**Effect of Toxoplasma gondii infection on HA-mGBP2 pull-downs from mouse embryonic fibroblasts**

Mouse guanylate-binding protein 2 (mGBP2) is an interferon-induced GTPase that targets the vacuole in which Toxoplasma gondii replicates. mGBP2-deficient mouse embryonic fibroblasts expressing HA-tagged mGBP2 were primed with interferon-gamma for 16 hours and either left uninfected or infected with the ME49 strain for 2 hours. mGBP2 and its associated proteins were then immunoprecipitated with an anti-HA antibody, and the two pull-downs were compared.

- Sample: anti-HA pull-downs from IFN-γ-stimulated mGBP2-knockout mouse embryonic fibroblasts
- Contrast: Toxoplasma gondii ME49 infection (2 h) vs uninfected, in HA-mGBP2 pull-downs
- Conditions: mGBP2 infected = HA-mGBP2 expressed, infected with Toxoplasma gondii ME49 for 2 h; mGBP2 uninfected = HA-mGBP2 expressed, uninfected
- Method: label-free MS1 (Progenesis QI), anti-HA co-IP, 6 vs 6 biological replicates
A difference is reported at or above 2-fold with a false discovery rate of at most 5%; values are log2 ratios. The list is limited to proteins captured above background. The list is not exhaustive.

Of 458 proteins compared, 1 was higher and none lower in “mGBP2 infected” than in “mGBP2 uninfected”.

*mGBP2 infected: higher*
Dense granule protein GRA12 (BN1205_082410) [B9QDT9]: +4.2.

The one protein that stands out is GRA12, a Toxoplasma dense-granule protein, so it can only come from the parasite and is expected only in infected cells. It was also recovered, at lower levels, from infected pull-downs that lacked the bait.